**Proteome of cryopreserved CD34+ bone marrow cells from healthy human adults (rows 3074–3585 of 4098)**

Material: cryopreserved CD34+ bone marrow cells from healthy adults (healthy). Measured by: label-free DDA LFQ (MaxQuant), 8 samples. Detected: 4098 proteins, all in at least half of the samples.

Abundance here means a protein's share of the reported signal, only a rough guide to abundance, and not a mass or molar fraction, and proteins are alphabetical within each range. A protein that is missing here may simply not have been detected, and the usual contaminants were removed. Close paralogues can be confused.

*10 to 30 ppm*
gene,name
EXOC7,Exocyst complex component 7

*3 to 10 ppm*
gene name,protein
AAGAB,Alpha- and gamma-adaptin-binding protein p34
AAK1,AP2-associated protein kinase 1
AARSD1,Alanyl-tRNA editing protein Aarsd1
ABCF3,ATP-binding cassette sub-family F member 3
ABHD11,sn-1-specific diacylglycerol lipase ABHD11
ACAD8,"Isobutyryl-CoA dehydrogenase, mitochondrial"
ADI1,Acireductone dioxygenase
AGA,N(4)-(beta-N-acetylglucosaminyl)-L-asparaginase
AGO2,Protein argonaute-2
AK1,Adenylate kinase isoenzyme 1
AK4,"Adenylate kinase 4, mitochondrial"
ALG12,"Dol-P-Man:Man(7)GlcNAc(2)-PP-Dol alpha-1,6-mannosyltransferase"
ALG2,"Alpha-1,3/1,6-mannosyltransferase ALG2"
AMPD3,AMP deaminase 3
ANAPC7,Anaphase-promoting complex subunit 7
ANKRD13A,Ankyrin repeat domain-containing protein 13A
ANKRD44,Serine/threonine-protein phosphatase 6 regulatory ankyrin repeat subunit B
ANXA3,Annexin A3
AP1S2,AP-1 complex subunit sigma-2
APAF1,Apoptotic protease-activating factor 1
APOBEC3G,DNA dC->dU-editing enzyme APOBEC-3G
APOBR,Apolipoprotein B receptor
APOO,MICOS complex subunit MIC26
ARAF,Serine/threonine-protein kinase A-Raf
ARFIP1,Arfaptin-1
ARHGAP18,Rho GTPase-activating protein 18
ARID2,AT-rich interactive domain-containing protein 2
ARIH1,E3 ubiquitin-protein ligase ARIH1
ARL6IP4,ADP-ribosylation factor-like protein 6-interacting protein 4
ARL6IP6,ADP-ribosylation factor-like protein 6-interacting protein 6
ARL8A,ADP-ribosylation factor-like protein 8A
ARSB,Arylsulfatase B
ASAP1,"Arf-GAP with SH3 domain, ANK repeat and PH domain-containing protein 1"
ASCC3,Activating signal cointegrator 1 complex subunit 3
ASRGL1,Isoaspartyl peptidase/L-asparaginase
ATL2,Atlastin-2
ATM,Serine-protein kinase ATM
ATP6V0A2,V-type proton ATPase 116 kDa subunit a 2
BAG5,BAG family molecular chaperone regulator 5
BCAP29,B-cell receptor-associated protein 29
BCL2,Apoptosis regulator Bcl-2
BLOC1S2,Biogenesis of lysosome-related organelles complex 1 subunit 2
BMI1,Polycomb complex protein BMI-1
BOD1L1,Biorientation of chromosomes in cell division protein 1-like 1
BPI,Bactericidal permeability-increasing protein
BPNT2,"Golgi-resident adenosine 3',5'-bisphosphate 3'-phosphatase"
BRAT1,Integrator complex assembly factor BRAT1
BRD8,Bromodomain-containing protein 8
BST2,Bone marrow stromal antigen 2
C11orf68,UPF0696 protein C11orf68
C17orf75,Protein Njmu-R1
C19orf53,Leydig cell tumor 10 kDa protein homolog
C8orf82,UPF0598 protein C8orf82
CASP6,Caspase-6
CASP8,Caspase-8
CCDC25,Coiled-coil domain-containing protein 25
CCDC43,Coiled-coil domain-containing protein 43
CCDC51,Mitochondrial potassium channel
CCDC88A,Girdin
CCDC97,Coiled-coil domain-containing protein 97
CCL5,C-C motif chemokine 5
CD180,CD180 antigen
CD68,Macrosialin
CD81,CD81 antigen
CD82,CD82 antigen
CDC23,Cell division cycle protein 23 homolog
CDIPT,CDP-diacylglycerol--inositol 3-phosphatidyltransferase
CDK7,Cyclin-dependent kinase 7
CEBPA,CCAAT/enhancer-binding protein alpha
CEBPD,CCAAT/enhancer-binding protein delta
CENPH,Centromere protein H
CERS6,Ceramide synthase 6
CERT1,Ceramide transfer protein
CHCHD4,Mitochondrial intermembrane space import and assembly protein 40
CHD1,Chromodomain-helicase-DNA-binding protein 1
CHD3,Chromodomain-helicase-DNA-binding protein 3
CHMP1B,Charged multivesicular body protein 1b
CHUK,Inhibitor of nuclear factor kappa-B kinase subunit alpha
CIAO2A,Cytosolic iron-sulfur assembly component 2A
CLCC1,Chloride channel CLIC-like protein 1
CLCN7,H(+)/Cl(-) exchange transporter 7
CLIC2,Chloride intracellular channel protein 2
CLN6,Ceroid-lipofuscinosis neuronal protein 6
CLYBL,"Citramalyl-CoA lyase, mitochondrial"
CMSS1,Protein CMSS1
CNOT10,CCR4-NOT transcription complex subunit 10
CNOT11,CCR4-NOT transcription complex subunit 11
CNOT3,CCR4-NOT transcription complex subunit 3
CNST,Consortin
COA7,Cytochrome c oxidase assembly factor 7
COIL,Coilin
COL1A1,Collagen alpha-1(I) chain
COMMD5,COMM domain-containing protein 5
COQ3,"Ubiquinone biosynthesis O-methyltransferase, mitochondrial"
COQ6,"Ubiquinone biosynthesis monooxygenase COQ6, mitochondrial"
COX15,Heme A synthase COX15
COX7C,"Cytochrome c oxidase subunit 7C, mitochondrial"
CPD,Carboxypeptidase D
CRBN,Protein cereblon
CRELD2,Protein disulfide isomerase CRELD2
CRYBG1,Beta/gamma crystallin domain-containing protein 1
CTDP1,RNA polymerase II subunit A C-terminal domain phosphatase
CTDSPL2,CTD small phosphatase-like protein 2
CTNNA1,Catenin alpha-1
CUL5,Cullin-5
CWC22,Pre-mRNA-splicing factor CWC22 homolog
CXXC1,CXXC-type zinc finger protein 1
CYBB,NADPH oxidase 2
CYP51A1,Lanosterol 14-alpha demethylase
DCP1A,mRNA-decapping enzyme 1A
DDB2,DNA damage-binding protein 2
DDX19B,ATP-dependent RNA helicase DDX19B
DDX49,Probable ATP-dependent RNA helicase DDX49
DDX51,ATP-dependent RNA helicase DDX51
DENND10/DENND10P1,DENN domain-containing protein 10
DERL2/DERL3,Derlin-2
DGKA,Diacylglycerol kinase alpha
DGUOK,"Deoxyguanosine kinase, mitochondrial"
DHCR7,7-dehydrocholesterol reductase
DHRS1,Dehydrogenase/reductase SDR family member 1
DHRS7B,Dehydrogenase/reductase SDR family member 7B
DHX29,ATP-dependent RNA helicase DHX29
DHX37,Probable ATP-dependent RNA helicase DHX37
DIDO1,Death-inducer obliterator 1
DNAAF10,Dynein axonemal assembly factor 10
DNAAF5,Dynein axonemal assembly factor 5
DOLPP1,Dolichyldiphosphatase 1
DPM3,Dolichol-phosphate mannosyltransferase subunit 3
DPP9,Dipeptidyl peptidase 9
DPPA4,Developmental pluripotency-associated protein 4
DPY19L1,Protein C-mannosyl-transferase DPY19L1
DRG2,Developmentally-regulated GTP-binding protein 2
DSN1,Kinetochore-associated protein DSN1 homolog
DTD1,D-aminoacyl-tRNA deacylase 1
DUS3L,tRNA-dihydrouridine(47) synthase [NAD(P)(+)]-like
ECM1,Extracellular matrix protein 1
EEA1,Early endosome antigen 1
EIF4E2,Eukaryotic translation initiation factor 4E type 2
EIF4EBP1,Eukaryotic translation initiation factor 4E-binding protein 1
EIPR1,EARP and GARP complex-interacting protein 1
ELP3,Elongator complex protein 3
EMILIN1,EMILIN-1
EML2,Echinoderm microtubule-associated protein-like 2
EML4,Echinoderm microtubule-associated protein-like 4
ENO2,Gamma-enolase
EPN1,Epsin-1
ERAP2,Endoplasmic reticulum aminopeptidase 2
ERCC3,General transcription and DNA repair factor IIH helicase/translocase subunit XPB
ERG28,Ergosterol biosynthetic protein 28 homolog
ERGIC3,Endoplasmic reticulum-Golgi intermediate compartment protein 3
EXOC8,Exocyst complex component 8
EXOSC1,Exosome complex component CSL4
F11,Coagulation factor XI
FABP4,"Fatty acid-binding protein, adipocyte"
FADD,FAS-associated death domain protein
FAM169A,Soluble lamin-associated protein of 75 kDa
FAM76B,Protein FAM76B
FAM98A,Protein FAM98A
FBP1,"Fructose-1,6-bisphosphatase 1"
FBXO38,F-box only protein 38
FCER1G,High affinity immunoglobulin epsilon receptor subunit gamma
FGD3,"FYVE, RhoGEF and PH domain-containing protein 3"
FHOD1,FH1/FH2 domain-containing protein 1
FKBP15,FK506-binding protein 15
FN3K,Fructosamine-3-kinase
FNTB,Protein farnesyltransferase subunit beta
FXR2,RNA-binding protein FXR2
GABARAPL2,Gamma-aminobutyric acid receptor-associated protein-like 2
GADD45GIP1,Large ribosomal subunit protein mL64
GALK2,N-acetylgalactosamine kinase
GIMAP4,GTPase IMAP family member 4
GK/GK3,Glycerol kinase
GLA,Alpha-galactosidase A
GLIPR2,Golgi-associated plant pathogenesis-related protein 1
GLTP,Glycolipid transfer protein
GMPPA,Mannose-1-phosphate guanylyltransferase regulatory subunit alpha
GMPPB,Mannose-1-phosphate guanylyltransferase catalytic subunit beta
GNA14,Guanine nucleotide-binding protein subunit alpha-14
GNL2,Nucleolar GTP-binding protein 2
GNPNAT1,Glucosamine 6-phosphate N-acetyltransferase
GON7,EKC/KEOPS complex subunit GON7
GPAA1,GPI-anchor transamidase component GPAA1
GPR89A/GPR89B,Golgi pH regulator A
GRIPAP1,GRIP1-associated protein 1
GRK6,G protein-coupled receptor kinase 6
GRN,Progranulin
GTF2B,Transcription initiation factor IIB
GTF2H2/GTF2H2C,General transcription factor IIH subunit 2
GYPC,Glycophorin-C
H1-1,Histone H1.1
HAAO,"3-hydroxyanthranilate 3,4-dioxygenase"
HACD4,Very-long-chain (3R)-3-hydroxyacyl-CoA dehydratase 4
HAGH,"Hydroxyacylglutathione hydrolase, mitochondrial"
HAX1,HCLS1-associated protein X-1
HDAC3,Histone deacetylase 3
HDAC6,Protein deacetylase HDAC6
HDDC2,5'-deoxynucleotidase HDDC2
HDGFL3,Hepatoma-derived growth factor-related protein 3
HEATR3,HEAT repeat-containing protein 3
HEATR5B,HEAT repeat-containing protein 5B
HELLS,Lymphoid-specific helicase
HERC4,Probable E3 ubiquitin-protein ligase HERC4
HIGD1A,"HIG1 domain family member 1A, mitochondrial"
HK2,Hexokinase-2
HMBS,Porphobilinogen deaminase
HPSE,Heparanase
HSP90AA4P,Putative heat shock protein HSP 90-alpha A4
HSPA14,Heat shock 70 kDa protein 14
HTATIP2,Protein HTATIP2
HTT,Huntingtin
IBA57,"Iron-sulfur cluster assembly factor IBA57, mitochondrial"
IFITM1/IFITM2/IFITM3,Interferon-induced transmembrane protein 1
IGBP1,Immunoglobulin-binding protein 1
IGF2R,Cation-independent mannose-6-phosphate receptor
IGHG3,Immunoglobulin heavy constant gamma 3
IMP4,U3 small nucleolar ribonucleoprotein protein IMP4
INTS5,Integrator complex subunit 5
IPO8,Importin-8
IRF2BPL,Probable E3 ubiquitin-protein ligase IRF2BPL
ITGA5,Integrin alpha-5
ITPR3,"Inositol 1,4,5-trisphosphate-gated calcium channel ITPR3"
JAGN1,Protein jagunal homolog 1
KBTBD11,Kelch repeat and BTB domain-containing protein 11
L2HGDH,"L-2-hydroxyglutarate dehydrogenase, mitochondrial"
LACTB2,Endoribonuclease LACTB2
LAT2,Linker for activation of T-cells family member 2
LCLAT1,Lysocardiolipin acyltransferase 1
LDAH,Lipid droplet-associated hydrolase
LEMD2,LEM domain-containing protein 2
LENG8,Leukocyte receptor cluster member 8
LIMA1,LIM domain and actin-binding protein 1
LMAN2L,VIP36-like protein
LRPAP1,Alpha-2-macroglobulin receptor-associated protein
LRRK2,Leucine-rich repeat serine/threonine-protein kinase 2
LSM12,Protein LSM12
LSM14B,Protein LSM14 homolog B
LUC7L,Putative RNA-binding protein Luc7-like 1
LY6G6F,Lymphocyte antigen 6 complex locus protein G6f
LZTFL1,Leucine zipper transcription factor-like protein 1
MACROH2A2,Core histone macro-H2A.2
MAN1A1,"Mannosyl-oligosaccharide 1,2-alpha-mannosidase IA"
MAN2A1,Alpha-mannosidase 2
MAP4K4,Mitogen-activated protein kinase kinase kinase kinase 4
MARCHF5,E3 ubiquitin-protein ligase MARCHF5
MARCKS,Myristoylated alanine-rich C-kinase substrate
MCAT,"Malonyl-CoA-acyl carrier protein transacylase, mitochondrial"
MEAF6,Chromatin modification-related protein MEAF6
MED23,Mediator of RNA polymerase II transcription subunit 23
MEF2D,Myocyte-specific enhancer factor 2D
MEIS1,Homeobox protein Meis1
METTL13,eEF1A lysine and N-terminal methyltransferase
MGAT1,"Alpha-1,3-mannosyl-glycoprotein 2-beta-N-acetylglucosaminyltransferase"
MGLL,Monoglyceride lipase
MIER1,Mesoderm induction early response protein 1
MINPP1,Multiple inositol polyphosphate phosphatase 1
MIS12,Protein MIS12 homolog
MLYCD,"Malonyl-CoA decarboxylase, mitochondrial"
MME,Neprilysin
MMGT1,ER membrane protein complex subunit 5
MRM1,"rRNA methyltransferase 1, mitochondrial"
MRPL10,Large ribosomal subunit protein uL10m
MRPL17,Large ribosomal subunit protein bL17m
MRPL21,Large ribosomal subunit protein bL21m
MRPL32,Large ribosomal subunit protein bL32m
MRPL48,Large ribosomal subunit protein mL48
MRPL55,Large ribosomal subunit protein mL55
MRPL57,Large ribosomal subunit protein mL63
MRPL58,Large ribosomal subunit protein mL62
MRPL9,Large ribosomal subunit protein bL9m
MRPS10,Small ribosomal subunit protein uS10m
MRPS12,Small ribosomal subunit protein uS12m
MRPS14,Small ribosomal subunit protein uS14m
MRPS25,Small ribosomal subunit protein mS25
MT-CYB,Cytochrome b
MT-ND4,NADH-ubiquinone oxidoreductase chain 4
MTHFD1L,"Monofunctional C1-tetrahydrofolate synthase, mitochondrial"
MTIF2,"Translation initiation factor IF-2, mitochondrial"
MTPAP,"Poly(A) RNA polymerase, mitochondrial"
MTRES1,Mitochondrial transcription rescue factor 1
MVP,Major vault protein
NAAA,N-acylethanolamine-hydrolyzing acid amidase
NACC1,Nucleus accumbens-associated protein 1
NAGLU,Alpha-N-acetylglucosaminidase
NAPG,Gamma-soluble NSF attachment protein
NBEAL2,Neurobeachin-like protein 2
NCK1,SH2/SH3 adapter protein NCK1
NDRG3,Protein NDRG3
NDUFS6,"NADH dehydrogenase [ubiquinone] iron-sulfur protein 6, mitochondrial"
NEK7,Serine/threonine-protein kinase Nek7
NEMF,Ribosome quality control complex subunit NEMF
NLE1,Notchless protein homolog 1
NME3,Nucleoside diphosphate kinase 3
NMNAT1,Nicotinamide/nicotinic acid mononucleotide adenylyltransferase 1
NOL7,U3 small nucleolar RNA-associated protein NOL7
NOP9,Nucleolar protein 9
NOSIP,Nitric oxide synthase-interacting protein
NPEPL1,Probable aminopeptidase NPEPL1
NPR3,Atrial natriuretic peptide receptor 3
NRGN,Neurogranin
NSL1,Kinetochore-associated protein NSL1 homolog
NSMCE4A,Non-structural maintenance of chromosomes element 4 homolog A
NUB1,NEDD8 ultimate buster 1
NUDCD3,NudC domain-containing protein 3
NUDT16,U8 snoRNA-decapping enzyme
OAS2,2'-5'-oligoadenylate synthase 2
ORC2,Origin recognition complex subunit 2
ORC4,Origin recognition complex subunit 4
OS9,Protein OS-9
OTUD6B,Deubiquitinase OTUD6B
OXSM,"3-oxoacyl-[acyl-carrier-protein] synthase, mitochondrial"
PAAF1,Proteasomal ATPase-associated factor 1
PACS1,Phosphofurin acidic cluster sorting protein 1
PAIP2,Polyadenylate-binding protein-interacting protein 2
PAK1,Serine/threonine-protein kinase PAK 1
PAK1IP1,p21-activated protein kinase-interacting protein 1
PARP10,Protein mono-ADP-ribosyltransferase PARP10
PARP9,Protein mono-ADP-ribosyltransferase PARP9
PBXIP1,Pre-B-cell leukemia transcription factor-interacting protein 1
PCF11,Pre-mRNA cleavage complex 2 protein Pcf11
PCM1,Pericentriolar material 1 protein
PDK1,"[Pyruvate dehydrogenase (acetyl-transferring)] kinase isozyme 1, mitochondrial"
PDP1,"[Pyruvate dehydrogenase [acetyl-transferring]]-phosphatase 1, mitochondrial"
PDPR,"Pyruvate dehydrogenase phosphatase regulatory subunit, mitochondrial"
PDRG1,p53 and DNA damage-regulated protein 1
PDXDC1,Pyridoxal-dependent decarboxylase domain-containing protein 1
PDXP,Chronophin
PELO,Protein pelota homolog
PFKM,"ATP-dependent 6-phosphofructokinase, muscle type"
PGP,Glycerol-3-phosphate phosphatase
PHF3,PHD finger protein 3
PHIP,PH-interacting protein
PHKB,Phosphorylase b kinase regulatory subunit beta
PHKG2,"Phosphorylase b kinase gamma catalytic chain, liver/testis isoform"
PI4KA,Phosphatidylinositol 4-kinase alpha
PIK3AP1,Phosphoinositide 3-kinase adapter protein 1
PITPNA,Phosphatidylinositol transfer protein alpha isoform
PLD3,5'-3' exonuclease PLD3
PLOD3,Multifunctional procollagen lysine hydroxylase and glycosyltransferase LH3
PLXDC2,Plexin domain-containing protein 2
PMM2,Phosphomannomutase 2
PNPLA6,Patatin-like phospholipase domain-containing protein 6
POLR1E,DNA-directed RNA polymerase I subunit RPA49
POLR2D,DNA-directed RNA polymerase II subunit RPB4
POLR2G,DNA-directed RNA polymerase II subunit RPB7
PPCS,Phosphopantothenate--cysteine ligase
PPIL2,RING-type E3 ubiquitin-protein ligase PPIL2
PPIP5K2,Inositol hexakisphosphate and diphosphoinositol-pentakisphosphate kinase 2
PPP1R18,Phostensin
PPP1R2/PPP1R2B,Protein phosphatase inhibitor 2
PPP1R9B,Neurabin-2
PRCC,Proline-rich protein PRCC
PRKAG1,5'-AMP-activated protein kinase subunit gamma-1
PRPF38B,Pre-mRNA-splicing factor 38B
PRXL2A,Peroxiredoxin-like 2A
PSMB5,Proteasome subunit beta type-5
PSME3IP1,PSME3-interacting protein
PTP4A2,Protein tyrosine phosphatase type IVA 2
PTPN12,Tyrosine-protein phosphatase non-receptor type 12
PTPRJ,Receptor-type tyrosine-protein phosphatase eta
PUM2,Pumilio homolog 2
QTRT1,Queuine tRNA-ribosyltransferase catalytic subunit 1
RAB4A,Ras-related protein Rab-4A
RABEP1,Rab GTPase-binding effector protein 1
RAMAC,RNA guanine-N7 methyltransferase activating subunit
RASAL3,RAS protein activator like-3
RASSF2,Ras association domain-containing protein 2
RBM19,Probable RNA-binding protein 19
RBM33,RNA-binding protein 33
RBM34,RNA-binding protein 34
RBM4B,RNA-binding protein 4B
RBM5,RNA-binding protein 5
RDH13,Retinol dehydrogenase 13
REPS1,RalBP1-associated Eps domain-containing protein 1
RFLNB,Refilin-B
RFT1,Man(5)GlcNAc(2)-PP-dolichol translocation protein RFT1
RIDA,2-iminobutanoate/2-iminopropanoate deaminase
RIN3,Ras and Rab interactor 3
RING1,E3 ubiquitin-protein ligase RING1
RMC1,Regulator of MON1-CCZ1 complex
RNASE6,Ribonuclease K6
RPL36AL,Ribosomal protein eL42-like
RPP40,Ribonuclease P protein subunit p40
RPRD1A,Regulation of nuclear pre-mRNA domain-containing protein 1A
RPS6KA4,Ribosomal protein S6 kinase alpha-4
RPTOR,Regulatory-associated protein of mTOR
RSBN1,Lysine-specific demethylase 9
RSRC2,Arginine/serine-rich coiled-coil protein 2
SAMD1,Sterile alpha motif domain-containing protein 1
SAP30,Histone deacetylase complex subunit SAP30
SCRIB,Protein scribble homolog
SCRN2,Secernin-2
SDAD1,Protein SDA1 homolog
SEC11C,Signal peptidase complex catalytic subunit SEC11C
SEC24A,Protein transport protein Sec24A
SENP3,Sentrin-specific protease 3
SETD1A,Histone-lysine N-methyltransferase SETD1A
SETD3,Actin-histidine N-methyltransferase
SFXN4,Sideroflexin-4
SGPL1,Sphingosine-1-phosphate lyase 1
SH3GL1,Endophilin-A2
SH3GLB2,Endophilin-B2
SIRT5,"NAD-dependent protein deacylase sirtuin-5, mitochondrial"
SLC16A1,Monocarboxylate transporter 1
SLC25A15,Mitochondrial ornithine transporter 1
SLC25A19,Mitochondrial thiamine pyrophosphate carrier
SLC25A22,Mitochondrial glutamate carrier 1
SLC29A1,Equilibrative nucleoside transporter 1
SLC2A1,"Solute carrier family 2, facilitated glucose transporter member 1"
SLC35B2,Adenosine 3'-phospho 5'-phosphosulfate transporter 1
SLC44A1,Choline transporter-like protein 1
SLC4A1AP,Kanadaptin
SMAP2,Stromal membrane-associated protein 2
SMARCD1,SWI/SNF-related matrix-associated actin-dependent regulator of chromatin subfamily D member 1
SMYD3,Histone-lysine N-methyltransferase SMYD3
SNX27,Sorting nexin-27
SOAT1,Sterol O-acyltransferase 1
SP3,Transcription factor Sp3
SPC24,Kinetochore protein Spc24
SPIN1,Spindlin-1
SPTBN2,"Spectrin beta chain, non-erythrocytic 2"
SQSTM1,Sequestosome-1
SRBD1,S1 RNA-binding domain-containing protein 1
SRC,Proto-oncogene tyrosine-protein kinase Src
STAU1,Double-stranded RNA-binding protein Staufen homolog 1
STK39,STE20/SPS1-related proline-alanine-rich protein kinase
STRIP1,Striatin-interacting protein 1
STX11,Syntaxin-11
STX18,Syntaxin-18
SUDS3,Sin3 histone deacetylase corepressor complex component SDS3
SULT1A1/SULT1A2,Sulfotransferase 1A1
SUPT4H1,Transcription elongation factor SPT4
SURF6,Surfeit locus protein 6
SYAP1,Synapse-associated protein 1
SYNE3,Nesprin-3
SYNJ2BP,Synaptojanin-2-binding protein
SYTL1,Synaptotagmin-like protein 1
SYVN1,E3 ubiquitin-protein ligase synoviolin
TAF10,Transcription initiation factor TFIID subunit 10
TAPBPL,Tapasin-related protein
TASOR,Protein TASOR
TBC1D24,TBC1 domain family member 24
TBCE,Tubulin-specific chaperone E
TBK1,Serine/threonine-protein kinase TBK1
TCF12,Transcription factor 12
TDP1,Tyrosyl-DNA phosphodiesterase 1
TELO2,Telomere length regulation protein TEL2 homolog
THAP11,THAP domain-containing protein 11
THNSL1,Threonine synthase-like 1
THOC7,THO complex subunit 7
TIMM29,Mitochondrial import inner membrane translocase subunit Tim29
TLR2,Toll-like receptor 2
TMEM126A,Transmembrane protein 126A
TMEM14C,Transmembrane protein 14C
TMEM30A,Cell cycle control protein 50A
TMEM87A,Transmembrane protein 87A
TMEM97,Sigma intracellular receptor 2
TMSB4X,Thymosin beta-4
TMX2,Thioredoxin-related transmembrane protein 2
TOE1,Target of EGR1 protein 1
TOMM5,Mitochondrial import receptor subunit TOM5 homolog
TOR1B,Torsin-1B
TOX4,TOX high mobility group box family member 4
TRAM1,Translocating chain-associated membrane protein 1
TRAPPC5,Trafficking protein particle complex subunit 5
TREML1,Trem-like transcript 1 protein
TRMT1,tRNA (guanine(26)-N(2))-dimethyltransferase
TSC22D4,TSC22 domain family protein 4
TTC19,"Tetratricopeptide repeat protein 19, mitochondrial"
TTC27,Tetratricopeptide repeat protein 27
TTC38,Tetratricopeptide repeat protein 38
TTC9C,Tetratricopeptide repeat protein 9C
TYMS,Thymidylate synthase
UBE2A,Ubiquitin-conjugating enzyme E2 A
UBE2J1,Ubiquitin-conjugating enzyme E2 J1
UBE2Z,Ubiquitin-conjugating enzyme E2 Z
UBL4A,Ubiquitin-like protein 4A
UBXN6,UBX domain-containing protein 6
UHRF2,E3 ubiquitin-protein ligase UHRF2
USP4,Ubiquitin carboxyl-terminal hydrolase 4
USP47,Ubiquitin carboxyl-terminal hydrolase 47
UTRN,Utrophin
VAMP2,Vesicle-associated membrane protein 2
VCPIP1,Deubiquitinating protein VCPIP1
VKORC1L1,Vitamin K epoxide reductase complex subunit 1-like protein 1
VPS33B,Vacuolar protein sorting-associated protein 33B
VPS39,Vam6/Vps39-like protein
VPS45,Vacuolar protein sorting-associated protein 45
VTI1B,Vesicle transport through interaction with t-SNAREs homolog 1B
VWA8,von Willebrand factor A domain-containing protein 8
WASH3P/WASH2P/WASHC1,Putative WAS protein family homolog 3
WDR11,WD repeat-containing protein 11
WDR37,WD repeat-containing protein 37
WDR89,WD repeat-containing protein 89
WDR91,WD repeat-containing protein 91
WIZ,Protein Wiz
XRCC4,DNA repair protein XRCC4
XRN1,5'-3' exoribonuclease 1
YME1L1,ATP-dependent zinc metalloprotease YME1L1
ZBTB14,Zinc finger and BTB domain-containing protein 14
ZC3HAV1L,Zinc finger CCCH-type antiviral protein 1-like
ZCCHC3,Zinc finger CCHC domain-containing protein 3
ZEB2,Zinc finger E-box-binding homeobox 2
ZFP91,E3 ubiquitin-protein ligase ZFP91
ZFPL1,Zinc finger protein-like 1
ZMYND8,MYND-type zinc finger-containing chromatin reader ZMYND8
ZNF24,Zinc finger protein 24
ZNF384,Zinc finger protein 384
ZNF428,Zinc finger protein 428
ZNF622,Cytoplasmic 60S subunit biogenesis factor ZNF622
ZNF687,Zinc finger protein 687
ZZEF1,Zinc finger ZZ-type and EF-hand domain-containing protein 1